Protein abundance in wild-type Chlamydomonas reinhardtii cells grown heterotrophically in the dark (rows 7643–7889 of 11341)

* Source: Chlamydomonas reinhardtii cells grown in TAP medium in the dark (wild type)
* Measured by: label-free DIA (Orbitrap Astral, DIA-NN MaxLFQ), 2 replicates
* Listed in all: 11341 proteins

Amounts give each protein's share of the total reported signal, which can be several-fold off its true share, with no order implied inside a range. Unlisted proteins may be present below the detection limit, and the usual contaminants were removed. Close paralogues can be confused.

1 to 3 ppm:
CHLRE_01g008600v5 (Uncharacterized protein); CHLRE_01g019900v5 (Uncharacterized protein); CHLRE_01g021100v5 (Uncharacterized protein); CHLRE_01g024050v5 (Regulator of microtubule dynamics protein 1); CHLRE_01g026300v5 (Uncharacterized protein); CHLRE_01g033000v5 (TIR domain-containing protein); CHLRE_01g045150v5 (PhoD-like phosphatase domain-containing protein); CHLRE_01g047001v5 (Uncharacterized protein); CHLRE_01g048450v5 (Magnesium transporter MgtE intracellular domain-containing protein); CHLRE_01g051550v5 (Uncharacterized protein); CHLRE_01g055469v5 (S-adenosyl-L-methionine-dependent methyltransferase); CHLRE_02g074000v5 (Uncharacterized protein); CHLRE_02g076500v5 (Sugar phosphate transporter domain-containing protein); CHLRE_02g077150v5 (DUF819-domain-containing protein); CHLRE_02g079150v5 (FCP1 homology domain-containing protein); CHLRE_02g095091v5 (Methyltransferase type 12 domain-containing protein); CHLRE_02g096800v5 (Uncharacterized protein); CHLRE_02g097213v5 (SRCR domain-containing protein); CHLRE_02g097600v5 (Methyltransferase FkbM domain-containing protein); CHLRE_02g098300v5 (Kinetochore protein NDC80); CHLRE_02g100250v5 (t-SNARE coiled-coil homology domain-containing protein).
CHLRE_02g118450v5 (J domain-containing protein); CHLRE_02g119100v5 (protein-S-isoprenylcysteine alpha-carbonyl methylesterase); CHLRE_02g119400v5 (Hexosyltransferase); CHLRE_02g119700v5 (Glycoside hydrolase family 42 N-terminal domain-containing protein); CHLRE_02g141700v5 (EF-hand domain-containing protein); CHLRE_03g143827v5 (Uncharacterized protein); CHLRE_03g144444v5 (Uncharacterized protein); CHLRE_03g151800v5 (Uncharacterized protein); CHLRE_03g155100v5 (Uncharacterized protein); CHLRE_03g159200v5 (HECT-type E3 ubiquitin transferase); CHLRE_03g160400v5 (RCK C-terminal domain-containing protein); CHLRE_03g161000v5 (Adenosine deaminase domain-containing protein); CHLRE_03g161578v5 (Uncharacterized protein); CHLRE_03g172250v5 (GTPase Der); CHLRE_03g172650v5 (Epsilon tubulin); CHLRE_03g173165v5 (BTB domain-containing protein); CHLRE_03g184350v5 (RNA binding protein); CHLRE_03g186650v5 (Uncharacterized protein); CHLRE_03g187950v5 (DNA2/NAM7 helicase-like C-terminal domain-containing protein); CHLRE_03g188300v5 (FAD-binding FR-type domain-containing protein); CHLRE_03g193200v5 (Uncharacterized protein).
CHLRE_03g200207v5 (Uncharacterized protein); CHLRE_03g200400v5 (SGNH hydrolase-type esterase domain-containing protein); CHLRE_03g201000v5 (Uncharacterized protein); CHLRE_03g201439v5 (Serine hydrolase domain-containing protein); CHLRE_03g202001v5 (Uncharacterized protein); CHLRE_03g202700v5 (Uncharacterized protein); CHLRE_03g204400v5 (Peptidase S54 rhomboid domain-containing protein); CHLRE_03g207901v5 (Uncharacterized protein); CHLRE_03g209281v5 (Vps41 beta-propeller domain-containing protein); CHLRE_04g217050v5 (Uncharacterized protein); CHLRE_04g217903v5 (HNH nuclease domain-containing protein); CHLRE_04g217991v5 (Uncharacterized protein); CHLRE_04g218650v5 (Uncoupling protein); CHLRE_04g220600v5 (Uncharacterized protein); CHLRE_04g222550v5 (Uncharacterized protein); CHLRE_04g224550v5 (Glycosyl transferase CAP10 domain-containing protein); CHLRE_04g225050v5 (Protein TIC 20); CHLRE_04g226900v5 (Ribonucleases P/MRP subunit Pop8-like domain-containing protein); CHLRE_04g232202v5 (Pherophorin domain-containing protein); CHLRE_05g232000v5 (J domain-containing protein); CHLRE_05g234640v5 (Uncharacterized protein).
CHLRE_05g242050v5 (Uncharacterized protein); CHLRE_05g244350v5 (Uncharacterized protein); CHLRE_05g247150v5 (Uncharacterized protein); CHLRE_05g247700v5 (Uncharacterized protein); CHLRE_05g248050v5 (Uncharacterized protein); CHLRE_06g253200v5 (Protein kinase domain-containing protein); CHLRE_06g254650v5 (Uncharacterized protein); CHLRE_06g259700v5 (AB hydrolase-1 domain-containing protein); CHLRE_06g264850v5 (Uncharacterized protein); CHLRE_06g267250v5 (Protein-serine/threonine phosphatase); CHLRE_06g272450v5 (FAST kinase leucine-rich domain-containing protein); CHLRE_06g276050v5 (ShKT domain-containing protein); CHLRE_06g278136v5 (Uncharacterized protein); CHLRE_06g278205v5 (Uncharacterized protein); CHLRE_06g279550v5 (J domain-containing protein); CHLRE_06g283034v5 (AB hydrolase-1 domain-containing protein); CHLRE_06g287050v5 (Uncharacterized protein); CHLRE_06g290500v5 (non-specific serine/threonine protein kinase); CHLRE_06g294850v5 (E2 ubiquitin-conjugating enzyme); CHLRE_06g296550v5 (Flavin-containing monooxygenase); CHLRE_06g296900v5 (HTH three-helical bundle domain-containing protein).
CHLRE_06g297150v5 (RWP-RK domain-containing protein); CHLRE_06g297850v5 (AAA+ ATPase domain-containing protein); CHLRE_06g300150v5 (Uncharacterized protein); CHLRE_06g300850v5 (Uncharacterized protein); CHLRE_06g301150v5 (Uncharacterized protein); CHLRE_06g305850v5 (Methyltransferase type 11 domain-containing protein); CHLRE_06g308000v5 (Uncharacterized protein); CHLRE_06g311700v5 (Cilia- and flagella-associated protein 157); CHLRE_06g311750v5 (Disease resistance R13L4/SHOC-2-like LRR domain-containing protein); CHLRE_07g314800v5 (EF-hand domain-containing protein); CHLRE_07g316800v5 (Uncharacterized protein); CHLRE_07g319850v5 (Protein kinase domain-containing protein); CHLRE_07g321050v5 (Asparagine synthetase domain-containing protein); CHLRE_07g322550v5 (FAM194 C-terminal domain-containing protein); CHLRE_07g323100v5 (non-specific serine/threonine protein kinase); CHLRE_07g323650v5 (Neurochondrin); CHLRE_07g325150v5 (Fungal lipase-type domain-containing protein); CHLRE_07g326350v5 (Uncharacterized protein); CHLRE_07g335150v5 (SBP-type domain-containing protein); CHLRE_07g336250v5 (Protein FRA10AC1); CHLRE_07g336500v5 (Uncharacterized protein).
CHLRE_07g337000v5 (Aminotransferase class V domain-containing protein); CHLRE_07g348100v5 (Uncharacterized protein); CHLRE_07g349152v5 (BHLH domain-containing protein); CHLRE_08g361650v5 (O-fucosyltransferase family protein); CHLRE_08g362850v5 (Uncharacterized protein); CHLRE_08g364000v5 (Uncharacterized protein); CHLRE_08g367950v5 (Cyclic nucleotide-binding domain-containing protein); CHLRE_08g374100v5 (Uncharacterized protein); CHLRE_08g375150v5 (Ankyrin repeat domain-containing protein); CHLRE_08g377600v5 (Uncharacterized protein); CHLRE_09g388171v5 (Calcineurin-like phosphoesterase domain-containing protein); CHLRE_09g390850v5 (Sulfotransferase domain-containing protein); CHLRE_09g393432v5 (5'-3' exonuclease domain-containing protein); CHLRE_09g393550v5 (SWIM-type domain-containing protein); CHLRE_09g394150v5 (Uncharacterized protein); CHLRE_09g394769v5 (Tubulin--tyrosine ligase-like protein 5); CHLRE_09g395213v5 (Uncharacterized protein); CHLRE_09g396102v5 (non-specific serine/threonine protein kinase); CHLRE_09g407110v5 (JmjC domain-containing protein); CHLRE_09g408100v5 (MYND-type domain-containing protein); CHLRE_09g412600v5 (Guanylate cyclase).
CHLRE_09g413400v5 (Protein kinase domain-containing protein); CHLRE_10g419800v5 (CDP-diacylglycerol--inositol 3-phosphatidyltransferase); CHLRE_10g421500v5 (Uncharacterized protein); CHLRE_10g421950v5 (WW domain-containing protein); CHLRE_10g426700v5 (Cytochrome P450, CYP85 clan); CHLRE_10g434900v5 (D-lactate dehydrogenase (cytochrome)); CHLRE_10g437350v5 (EF-hand domain-containing protein); CHLRE_10g438400v5 (Uncharacterized protein); CHLRE_10g438850v5 (BZIP domain-containing protein); CHLRE_10g438950v5 (Uncharacterized protein); CHLRE_10g439300v5 (Uncharacterized protein); CHLRE_10g441350v5 (Uncharacterized protein); CHLRE_10g443400v5 (Protein kinase domain-containing protein); CHLRE_10g443801v5 (ORC1/DEAH AAA+ ATPase domain-containing protein); CHLRE_10g454800v5 (Uncharacterized protein); CHLRE_10g461750v5 (DNA (cytosine-5-)-methyltransferase); CHLRE_10g466550v5 (BSD domain-containing protein); CHLRE_11g467615v5 (EGF-like domain-containing protein); CHLRE_11g467658v5 (Uncharacterized protein); CHLRE_11g467664v5 (Methanethiol oxidase); CHLRE_11g467727v5 (HNH nuclease domain-containing protein).
CHLRE_11g467738v5 (Uncharacterized protein); CHLRE_11g467779v5 (beta-N-acetylhexosaminidase); CHLRE_11g468250v5 (Peptidase S54 rhomboid domain-containing protein); CHLRE_11g475200v5 (Uncharacterized protein); CHLRE_11g475650v5 (Uncharacterized protein); CHLRE_11g476400v5 (HhH-GPD domain-containing protein); CHLRE_11g477700v5 (Uncharacterized protein); CHLRE_11g479200v5 (Uncharacterized protein); CHLRE_11g480350v5 (Uncharacterized protein); CHLRE_11g482841v5 (RNase III domain-containing protein); CHLRE_12g483550v5 (Legumain prodomain domain-containing protein); CHLRE_12g489400v5 (Phosphate transporter); CHLRE_12g495600v5 (Uncharacterized protein); CHLRE_12g497200v5 (Uncharacterized protein); CHLRE_12g500700v5 (RING-type domain-containing protein); CHLRE_12g502150v5 (Uncharacterized protein); CHLRE_12g505400v5 (1-alkyl-2-acetylglycerophosphocholine esterase); CHLRE_12g512300v5 (Lipoxygenase); CHLRE_12g514650v5 (non-specific serine/threonine protein kinase); CHLRE_12g523700v5 (Uncharacterized protein); CHLRE_12g524550v5 (Uncharacterized protein).
CHLRE_12g525550v5 (Calcineurin-like phosphoesterase domain-containing protein); CHLRE_12g532500v5 (Uncharacterized protein); CHLRE_12g543303v5 (CCHC-type domain-containing protein); CHLRE_12g546027v5 (SGNH hydrolase-type esterase domain-containing protein); CHLRE_12g549400v5 (Uncharacterized protein); CHLRE_12g549850v5 (Anticodon-binding domain-containing protein); CHLRE_12g553600v5 (SET domain-containing protein); CHLRE_13g562526v5 (Uncharacterized protein); CHLRE_13g563100v5 (Uncharacterized protein); CHLRE_13g563300v5 (Protein kinase domain-containing protein); CHLRE_13g563700v5 (Nephrocystin 3-like N-terminal domain-containing protein); CHLRE_13g564800v5 (guanylate cyclase); CHLRE_13g565200v5 (Protein kinase domain-containing protein); CHLRE_13g568700v5 (G-patch domain-containing protein); CHLRE_13g571600v5 (Uncharacterized protein); CHLRE_13g580950v5 (Glycosyl transferase CAP10 domain-containing protein); CHLRE_13g586600v5 (Cytochrome b561 domain-containing protein); CHLRE_13g587300v5 (Uncharacterized protein); CHLRE_13g589100v5 (Uncharacterized protein); CHLRE_13g589150v5 (Uncharacterized protein); CHLRE_13g591800v5 (Uncharacterized protein).
CHLRE_13g592300v5 (DUS-like FMN-binding domain-containing protein); CHLRE_14g615600v5 (DUF676 domain-containing protein); CHLRE_14g616750v5 (Uncharacterized protein); CHLRE_14g617400v5 (SHSP domain-containing protein); CHLRE_14g618900v5 (BTB domain-containing protein); CHLRE_14g623900v5 (Protein kinase domain-containing protein); CHLRE_14g630823v5 (Uncharacterized protein); CHLRE_14g632300v5 (Histone deacetylase domain-containing protein); CHLRE_14g632350v5 (Uncharacterized protein); CHLRE_16g649250v5 (Uncharacterized protein); CHLRE_16g656350v5 (Uncharacterized protein); CHLRE_16g660024v5 (KANL3/Tex30 alpha/beta hydrolase-like domain-containing protein); CHLRE_16g664100v5 (Uncharacterized protein); CHLRE_16g671800v5 (Phospholipid/glycerol acyltransferase domain-containing protein); CHLRE_16g673169v5 (tRNA-uridine aminocarboxypropyltransferase); CHLRE_16g676981v5 (MSP domain-containing protein); CHLRE_16g677001v5 (DUF4460 domain-containing protein); CHLRE_16g680902v5 (Peptidase M11 gametolysin domain-containing protein); CHLRE_16g681450v5 (Uncharacterized protein); CHLRE_16g682450v5 (Ankyrin repeat domain-containing protein 54); CHLRE_16g683400v5 (Uncharacterized protein).
CHLRE_16g683650v5 (Protein kinase domain-containing protein); CHLRE_16g684600v5 (Exocyst complex component EXOC2/Sec5 N-terminal domain-containing protein); CHLRE_16g684850v5 (tRNA (guanine(46)-N(7))-methyltransferase); CHLRE_16g686501v5 (GPI inositol-deacylase); CHLRE_16g686622v5 (Uncharacterized protein); CHLRE_16g690100v5 (Flagellar associated protein); CHLRE_16g692100v5 (Uncharacterized protein); CHLRE_16g692450v5 (Uncharacterized protein); CHLRE_17g697950v5 (ADP,ATP carrier protein); CHLRE_17g700166v5 (non-specific serine/threonine protein kinase); CHLRE_17g706400v5 (Uncharacterized protein); CHLRE_17g708400v5 (Peptidase S8/S53 domain-containing protein); CHLRE_17g713674v5 (Uncharacterized protein); CHLRE_17g721150v5 (Uncharacterized protein); CHLRE_17g723450v5 (NACHT domain-containing protein); CHLRE_17g723700v5 (C2 domain-containing protein); CHLRE_17g728864v5 (Tbc2 translation factor, chloroplastic); CHLRE_17g732050v5 (HhH-GPD domain-containing protein); CHLRE_17g733550v5 (Uncharacterized protein); CHLRE_17g736400v5 (SCD domain-containing protein); CHLRE_17g747397v5 (non-specific serine/threonine protein kinase).
CHLRE_17g747897v5 (Fibrous sheath-interacting protein 1); CHLRE_18g748697v5 (DUF7796 domain-containing protein); CHLRE_18g748747v5 (Uncharacterized protein); CHLRE_24g755697v5 (Protein kinase domain-containing protein); CHLRE_24g755747v5 (Uncharacterized protein); CHLRE_37g759797v5 (Uncharacterized protein); Cre03.g800369_4532.1.p; Cre03.g800397_4532.1.p; Cre07.g328800_4532.1.p; Cre10.g801221_4532.1.p; Cre12.g801357_4532.1.p; Cre14.g801641_4532.1.p; Cre14.g801643_4532.1.p; Cre16.g802017_4532.1.p; Cre17.g802111_4532.1.p; POC16 (Centriole proteome protein 16).